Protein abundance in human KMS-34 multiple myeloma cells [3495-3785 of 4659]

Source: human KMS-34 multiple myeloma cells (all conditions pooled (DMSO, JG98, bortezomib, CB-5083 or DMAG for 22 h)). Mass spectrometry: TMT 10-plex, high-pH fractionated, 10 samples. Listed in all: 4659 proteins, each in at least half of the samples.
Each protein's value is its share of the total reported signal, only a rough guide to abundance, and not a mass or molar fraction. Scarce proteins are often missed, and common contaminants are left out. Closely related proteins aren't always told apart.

DNA polymerase subunit gamma-1 (POLG): 24 ppm; Polyadenylate-binding protein-interacting protein 1 (PAIP1): 24 ppm; Ras GTPase-activating protein 1 (RASA1): 24 ppm; PAX3- and PAX7-binding protein 1 (PAXBP1): 24 ppm; Nicastrin (NCSTN): 24 ppm; Selenoprotein K (SELENOK): 24 ppm; GA-binding protein subunit beta-1 (GABPB1): 24 ppm; RAF proto-oncogene serine/threonine-protein kinase (RAF1): 24 ppm; BLOC-1-related complex subunit 6 (BORCS6): 24 ppm; Glucocorticoid modulatory element-binding protein 1 (GMEB1): 24 ppm; Vacuolar protein sorting-associated protein 45 (VPS45): 24 ppm; Mediator of RNA polymerase II transcription subunit 11 (MED11): 24 ppm; Ubiquitin-associated domain-containing protein 1 (UBAC1): 24 ppm; Zinc finger ZZ-type and EF-hand domain-containing protein 1 (ZZEF1): 24 ppm; MORC family CW-type zinc finger protein 3 (MORC3): 24 ppm; Guanine nucleotide-binding protein-like 3-like protein (GNL3L): 24 ppm; Vacuolar protein sorting-associated protein 52 homolog (VPS52): 24 ppm; BRI3-binding protein (BRI3BP/ARHGEF17): 24 ppm; Testis-specific Y-encoded-like protein 2 (TSPYL2): 24 ppm; 40S small subunit processome assembly factor 1 (FSAF1): 24 ppm; Origin recognition complex subunit 6 (ORC6): 24 ppm; M-phase phosphoprotein 8 (MPHOSPH8): 24 ppm; Pseudouridine-5'-phosphatase (PUDP): 24 ppm; Splicing regulatory glutamine/lysine-rich protein 1 (SREK1): 24 ppm; Coiled-coil domain-containing protein 127 (CCDC127): 24 ppm; CD151 antigen (CD151): 24 ppm; Thioredoxin domain-containing protein 11 (TXNDC11): 24 ppm; TBC1 domain family member 23 (TBC1D23): 24 ppm; Proteasome inhibitor PI31 subunit (PSMF1): 24 ppm; Fibroblast growth factor receptor 3 (FGFR3/FGFR2): 24 ppm.
Selenoprotein S (SELENOS): 23 ppm; Calcium-independent phospholipase A2-gamma (PNPLA8): 23 ppm; Lysine-specific demethylase 5C (KDM5C): 23 ppm; H(+)/Cl(-) exchange transporter 3 (CLCN3): 23 ppm; Phosphatidate phosphatase LPIN1 (LPIN1): 23 ppm; DNA-directed RNA polymerase III subunit RPC5 (POLR3E): 23 ppm; Pachytene checkpoint protein 2 homolog (TRIP13): 23 ppm; Malonyl-CoA-acyl carrier protein transacylase, mitochondrial (MCAT): 23 ppm; BLOC-2 complex member HPS6 (HPS6): 23 ppm; Oxidized purine nucleoside triphosphate hydrolase (NUDT1): 23 ppm; Mitogen-activated protein kinase kinase kinase 14 (MAP3K14): 23 ppm; Bromodomain-containing protein 8 (BRD8): 23 ppm; 18S rRNA (guanine-N(7))-methyltransferase (BUD23): 23 ppm; Cyclin-G-associated kinase (GAK): 23 ppm; Lariat debranching enzyme (DBR1): 23 ppm; Lysine-specific demethylase 5A (KDM5A): 23 ppm; FAD-dependent oxidoreductase domain-containing protein 1 (FOXRED1): 23 ppm; HLA class I histocompatibility antigen, alpha chain E (HLA-E): 23 ppm; Protein odr-4 homolog (ODR4): 23 ppm; Microtubule nucleation factor SSNA1 (SSNA1): 23 ppm; GH3 domain-containing protein (GHDC): 23 ppm; Cyclin-Y (CCNY): 23 ppm; Baculoviral IAP repeat-containing protein 5 (BIRC5): 23 ppm; Splicing factor YJU2 (YJU2): 23 ppm; Rab5 GDP/GTP exchange factor (RABGEF1): 23 ppm; Upstream-binding protein 1 (UBP1): 23 ppm; Nonsense-mediated mRNA decay factor SMG8 (SMG8): 23 ppm; Beta-1-syntrophin (SNTB1): 23 ppm; Quinone oxidoreductase-like protein 1 (CRYZL1): 23 ppm; Kelch repeat and BTB domain-containing protein 8 (KBTBD8): 23 ppm.
Huntingtin-interacting protein 1-related protein (HIP1R): 23 ppm; Nuclear receptor coactivator 2 (NCOA2): 23 ppm; Diphosphoinositol polyphosphate phosphohydrolase 3-beta (NUDT11/NUDT10): 23 ppm; Unconventional myosin-Ia (MYO1A): 23 ppm; Dedicator of cytokinesis protein 8 (DOCK8): 23 ppm; Mitochondrial fission process protein 1 (MTFP1): 23 ppm; Serine/threonine-protein kinase 38-like (STK38L): 23 ppm; WD repeat-containing protein 55 (WDR55): 23 ppm; Exosome complex component RRP40 (EXOSC3): 23 ppm; Protein arginine N-methyltransferase 3 (PRMT3): 23 ppm; LIM and cysteine-rich domains protein 1 (LMCD1): 23 ppm; Exportin-T (XPOT): 23 ppm; Prostaglandin reductase 3 (PTGR3): 23 ppm; Syntaxin-17 (STX17): 23 ppm; Serine/threonine-protein phosphatase 4 regulatory subunit 1 (PPP4R1): 23 ppm; Secretory carrier-associated membrane protein 4 (SCAMP4): 23 ppm; Ubiquitin carboxyl-terminal hydrolase 48 (USP48): 23 ppm; Sialidase-1 (NEU1): 23 ppm; Histone acetyltransferase KAT7 (KAT7): 23 ppm; Pirin (PIR): 23 ppm; Coagulation factor XIII A chain (F13A1): 22 ppm; Segment polarity protein dishevelled homolog DVL-3 (DVL3): 22 ppm; Leukosialin (SPN): 22 ppm; DDB1- and CUL4-associated factor 8 (DCAF8): 22 ppm; Kinetochore-associated protein NSL1 homolog (NSL1): 22 ppm; tRNA (uracil-5-)-methyltransferase homolog A (TRMT2A): 22 ppm; ELL-associated factor 1 (EAF1): 22 ppm; mRNA-capping enzyme (RNGTT): 22 ppm; Nucleus accumbens-associated protein 1 (NACC1): 22 ppm; DNA-directed RNA polymerases I and III subunit RPAC2 (POLR1D): 22 ppm.
RAD51-associated protein 1 (RAD51AP1): 22 ppm; mRNA (2'-O-methyladenosine-N(6)-)-methyltransferase (PCIF1): 22 ppm; UPF0696 protein C11orf68 (C11orf68): 22 ppm; Sterol O-acyltransferase 1 (SOAT1): 22 ppm; DnaJ homolog subfamily B member 14 (DNAJB14): 22 ppm; Spartin (SPART): 22 ppm; Protein phosphatase EYA3 (EYA3): 22 ppm; ADP-ribosylation factor-binding protein GGA3 (GGA3): 22 ppm; Selenocysteine lyase (SCLY): 22 ppm; Trafficking protein particle complex subunit 5 (TRAPPC5): 22 ppm; Hexokinase-1 (HK1): 22 ppm; Origin recognition complex subunit 2 (ORC2): 22 ppm; Myosin phosphatase Rho-interacting protein (MPRIP): 22 ppm; tRNA (cytosine(72)-C(5))-methyltransferase NSUN6 (NSUN6): 22 ppm; Low-density lipoprotein receptor (LDLR): 22 ppm; Ankyrin repeat domain-containing protein 17 (ANKRD17): 22 ppm; Histone-lysine N-methyltransferase EHMT1 (EHMT1): 22 ppm; Serine/threonine-protein phosphatase 2A 56 kDa regulatory subunit delta isoform (PPP2R5D): 22 ppm; DNA repair protein complementing XP-C cells (XPC): 22 ppm; PDZ domain-containing protein GIPC1 (GIPC1): 22 ppm; Peptidyl-tRNA hydrolase (PTRH1): 22 ppm; Vesicle-trafficking protein SEC22a (SEC22A): 22 ppm; Methionine synthase reductase (MTRR): 22 ppm; Serine/threonine-protein kinase D3 (PRKD3): 22 ppm; AP-1 complex subunit sigma-2 (AP1S2): 22 ppm; U3 small nucleolar ribonucleoprotein protein IMP3 (IMP3): 22 ppm; Acyl-CoA-binding domain-containing protein 6 (ACBD6): 22 ppm; Sphingolipid delta(4)-desaturase DES1 (DEGS1): 22 ppm; Origin recognition complex subunit 1 (ORC1): 22 ppm; PH and SEC7 domain-containing protein 4 (PSD4): 22 ppm.
Centrosomal protein of 63 kDa (CEP63): 22 ppm; Activated CDC42 kinase 1 (TNK2): 22 ppm; Solute carrier family 12 member 6 (SLC12A6): 22 ppm; Nucleoporin Nup37 (NUP37): 22 ppm; Beta-enolase (ENO3): 22 ppm; Serine/Arginine-related protein 53 (RSRC1): 22 ppm; Tudor-interacting repair regulator protein (NUDT16L1): 22 ppm; Phosducin-like protein (PDCL): 22 ppm; Protein JTB (JTB): 22 ppm; Armadillo repeat-containing protein 8 (ARMC8): 22 ppm; Hormone-sensitive lipase (LIPE): 21 ppm; Bisphosphoglycerate mutase (BPGM): 21 ppm; WASH complex subunit 2C (WASHC2C): 21 ppm; BRO1 domain-containing protein BROX (BROX): 21 ppm; Coiled-coil-helix-coiled-coil-helix domain-containing protein 7 (CHCHD7): 21 ppm; Osteopetrosis-associated transmembrane protein 1 (OSTM1): 21 ppm; TraB domain-containing protein (TRABD): 21 ppm; ATP-binding cassette sub-family D member 2 (ABCD2): 21 ppm; Small kinetochore-associated protein (KNSTRN): 21 ppm; Bromodomain-containing protein 1 (BRD1): 21 ppm; Kelch-like protein 6 (KLHL6): 21 ppm; Vesicle transport through interaction with t-SNAREs homolog 1B (VTI1B): 21 ppm; GPN-loop GTPase 1 (GPN1): 21 ppm; Rootletin (CROCC): 21 ppm; V-type proton ATPase subunit F (ATP6V1F): 21 ppm; RING finger protein unkempt homolog (UNK): 21 ppm; Ubiquitin conjugation factor E4 B (UBE4B): 21 ppm; Protein lin-9 homolog (LIN9): 21 ppm; Histone deacetylase 1 (HDAC1): 21 ppm; Lactadherin (MFGE8): 21 ppm.
Ribonuclease H2 subunit C (RNASEH2C): 21 ppm; Epidermal growth factor receptor substrate 15-like 1 (EPS15L1): 21 ppm; Mitochondrial dynamics protein MIEF1 (MIEF1): 21 ppm; Serine-protein kinase ATM (ATM): 21 ppm; Charged multivesicular body protein 4c (CHMP4C): 21 ppm; Caspase-4 (CASP4): 21 ppm; Protein PAT1 homolog 1 (PATL1): 21 ppm; Mitogen-activated protein kinase 14 (MAPK14): 21 ppm; E3 ubiquitin-protein ligase RNF181 (RNF181): 21 ppm; Epithelial-stromal interaction protein 1 (EPSTI1): 21 ppm; Protein PRRC2B (PRRC2B): 21 ppm; Transforming growth factor beta-1 proprotein (TGFB1): 21 ppm; Vacuolar protein-sorting-associated protein 36 (VPS36): 21 ppm; Dipeptidyl peptidase 1 (CTSC): 21 ppm; Centrosomal protein of 85 kDa (CEP85): 21 ppm; Interferon regulatory factor 2 (IRF2): 21 ppm; RUS family member 1 (RUSF1): 21 ppm; COMM domain-containing protein 9 (COMMD9): 21 ppm; Centrin-3 (CETN3): 20 ppm; Aldo-keto reductase family 1 member C3 (AKR1C3): 20 ppm; MRG/MORF4L-binding protein (MRGBP): 20 ppm; Centrosomal protein of 57 kDa (CEP57): 20 ppm; Mothers against decapentaplegic homolog 4 (SMAD4): 20 ppm; Mitochondrial coenzyme A diphosphatase NUDT8 (NUDT8): 20 ppm; RNA polymerase-associated protein LEO1 (LEO1): 20 ppm; Transforming acidic coiled-coil-containing protein 3 (TACC3): 20 ppm; MAP kinase-activated protein kinase 3 (MAPKAPK3): 20 ppm; Pantothenate kinase 2, mitochondrial (PANK2/PANK3): 20 ppm; Coiled-coil domain-containing protein 117 (CCDC117): 20 ppm; E3 ubiquitin-protein ligase TRIM11 (TRIM11): 20 ppm.
Bcl2-associated agonist of cell death (BAD): 20 ppm; Cytochrome b5 type B (CYB5B): 20 ppm; Ubiquitin carboxyl-terminal hydrolase 16 (USP16): 20 ppm; Vesicle transport protein SFT2C (SFT2D3): 20 ppm; Nucleolar complex protein 4 homolog (NOC4L): 20 ppm; Protein FAM32A (FAM32A): 20 ppm; Nuclear envelope integral membrane protein 1 (NEMP1): 20 ppm; Trafficking protein particle complex subunit 3 (TRAPPC3): 20 ppm; Mortality factor 4-like protein 2 (MORF4L2): 20 ppm; Myotubularin-related protein 5 (SBF1): 20 ppm; Protein transport protein Sec24B (SEC24B): 20 ppm; Aspartyl aminopeptidase (DNPEP): 20 ppm; Bromo adjacent homology domain-containing 1 protein (BAHD1): 20 ppm; Ubiquitin carboxyl-terminal hydrolase 39 (USP39): 20 ppm; Reticulophagy regulator 3 (RETREG3): 20 ppm; Swi5-dependent recombination DNA repair protein 1 homolog (SFR1): 20 ppm; AP-3 complex subunit sigma-1 (AP3S1): 20 ppm; Copper chaperone for superoxide dismutase (CCS): 20 ppm; Stromal membrane-associated protein 2 (SMAP2): 20 ppm; POU domain class 2-associating factor 1 (POU2AF1): 20 ppm; Propionyl-CoA carboxylase beta chain, mitochondrial (PCCB): 20 ppm; Band 4.1-like protein 1 (EPB41L1): 20 ppm; Serine/threonine-protein phosphatase 2A activator (PTPA): 20 ppm; Nuclear factor related to kappa-B-binding protein (NFRKB): 20 ppm; Tetratricopeptide repeat protein 9C (TTC9C): 20 ppm; Interferon-stimulated 20 kDa exonuclease-like 2 (ISG20L2): 20 ppm; N-acetylgalactosaminyltransferase 7 (GALNT7): 20 ppm; Sigma non-opioid intracellular receptor 1 (SIGMAR1): 20 ppm; Huntingtin (HTT): 20 ppm; Trafficking protein particle complex subunit 12 (TRAPPC12): 20 ppm.
Multivesicular body subunit 12A (MVB12A): 20 ppm; Huntingtin-interacting protein 1 (HIP1): 20 ppm; Trafficking protein particle complex subunit 8 (TRAPPC8): 20 ppm; Receptor-binding cancer antigen expressed on SiSo cells (EBAG9): 20 ppm; Ubiquinol-cytochrome c reductase complex assembly factor 1 (UQCC1): 20 ppm; Protein FAM76B (FAM76B): 20 ppm; Ragulator complex protein LAMTOR2 (LAMTOR2): 20 ppm; Ligand-dependent nuclear receptor-interacting factor 1 (LRIF1): 20 ppm; Myotubularin-related protein 9 (MTMR9): 20 ppm; tRNA-splicing endonuclease subunit Sen34 (TSEN34): 20 ppm; Exosome complex component RRP46 (EXOSC5): 20 ppm; Serine/threonine-protein phosphatase 2A 56 kDa regulatory subunit alpha isoform (PPP2R5A): 19 ppm; Transcription termination factor 2 (TTF2): 19 ppm; Nucleolar protein 12 (NOL12): 19 ppm; Diphosphoinositol polyphosphate phosphohydrolase 1 (NUDT3): 19 ppm; Calcium-binding and coiled-coil domain-containing protein 2 (CALCOCO2): 19 ppm; Poly(A) polymerase alpha (PAPOLA): 19 ppm; Dyslexia-associated protein KIAA0319-like protein (KIAA0319L): 19 ppm; tRNA (adenine(58)-N(1))-methyltransferase catalytic subunit TRMT61A (TRMT61A): 19 ppm; PDZ domain-containing protein 11 (PDZD11): 19 ppm; Prolyl 4-hydroxylase subunit alpha-2 (P4HA2): 19 ppm; Kinesin-like protein KIF13B (KIF13B): 19 ppm; E3 ubiquitin-protein ligase RING2 (RNF2): 19 ppm; Tectonin beta-propeller repeat-containing protein 1 (TECPR1): 19 ppm; 5'(3')-deoxyribonucleotidase, cytosolic type (NT5C): 19 ppm; Paxillin (PXN): 19 ppm; R3H domain-containing protein 4 (R3HDM4): 19 ppm; Spliceosome-associated protein CWC15 homolog (CWC15): 19 ppm; Ubiquitin carboxyl-terminal hydrolase 22 (USP22): 19 ppm; Metal transporter CNNM3 (CNNM3): 19 ppm.
Vesicle transport protein SEC20 (BNIP1): 19 ppm; Tripartite motif-containing protein 26 (TRIM26): 19 ppm; ARL14 effector protein (ARL14EP): 19 ppm; Integrator complex subunit 14 (INTS14): 19 ppm; ATP-binding cassette sub-family B member 6 (ABCB6): 19 ppm; MMS19 nucleotide excision repair protein homolog (MMS19): 19 ppm; E3 ubiquitin-protein ligase MSL2 (MSL2): 19 ppm; High mobility group protein 20A (HMG20A): 19 ppm; Beta-centractin (ACTR1B): 19 ppm; Large ribosomal subunit protein bL21m (MRPL21): 19 ppm; Upstream stimulatory factor 1 (USF1): 19 ppm; Speckle targeted PIP5K1A-regulated poly(A) polymerase (TUT1): 19 ppm; WD repeat-containing protein 87 (WDR87): 19 ppm; Microfibrillar-associated protein 1 (MFAP1): 19 ppm; Actin-related protein 6 (ACTR6): 19 ppm; E3 ubiquitin-protein ligase UBR2 (UBR2): 19 ppm; Spastin (SPAST): 19 ppm; MYND-type zinc finger-containing chromatin reader ZMYND8 (ZMYND8): 19 ppm; Glutaminyl-peptide cyclotransferase-like protein (QPCTL): 19 ppm; Cell division cycle protein 20 homolog (CDC20): 19 ppm; Cytoplasmic tRNA 2-thiolation protein 2 (CTU2): 19 ppm; Phosphatidylinositol-3,5-bisphosphate 3-phosphatase MTMR6 (MTMR6): 19 ppm; Delta(24)-sterol reductase (DHCR24): 19 ppm; Myosin-14 (MYH14): 19 ppm; E3 SUMO-protein ligase CBX4 (CBX4): 19 ppm; Serine/threonine-protein phosphatase 2A catalytic subunit beta isoform (PPP2CB): 19 ppm; Autophagy protein 5 (ATG5): 19 ppm; Endothelin-converting enzyme 2 (ECE2): 19 ppm; LIM and senescent cell antigen-like-containing domain protein 1 (LIMS1): 19 ppm; Protein CASC3 (CASC3): 19 ppm.
Gem-associated protein 8 (GEMIN8): 19 ppm; Oxaloacetate tautomerase FAHD1, mitochondrial (FAHD1): 19 ppm; RING-type E3 ubiquitin-protein ligase PPIL2 (PPIL2): 19 ppm; Disks large-associated protein 4 (DLGAP4): 19 ppm; CXXC-type zinc finger protein 1 (CXXC1): 19 ppm; Rho guanine nucleotide exchange factor 18 (ARHGEF18): 19 ppm; Phosphopantothenate--cysteine ligase (PPCS): 19 ppm; Cyclin-dependent kinase 4 inhibitor B (CDKN2B/CDKN2A): 19 ppm; Leucine carboxyl methyltransferase 1 (LCMT1): 19 ppm; Exocyst complex component 3 (EXOC3): 18 ppm; Histone-lysine N-methyltransferase SETMAR (SETMAR): 18 ppm; Phosphatidylinositol 3-kinase regulatory subunit beta (PIK3R2): 18 ppm; Ribosome-releasing factor 2, mitochondrial (GFM2): 18 ppm; Eukaryotic translation initiation factor 4 gamma 3 (EIF4G3): 18 ppm; U5 small nuclear ribonucleoprotein TSSC4 (TSSC4): 18 ppm; Trichohyalin (TCHH): 18 ppm; Protein disulfide isomerase CRELD1 (CRELD1): 18 ppm; Acyl-coenzyme A thioesterase MBLAC2 (MBLAC2): 18 ppm; PRKR-interacting protein 1 (PRKRIP1): 18 ppm; Histone-lysine N-methyltransferase SETD1A (SETD1A): 18 ppm; DNA repair endonuclease XPF (ERCC4): 18 ppm.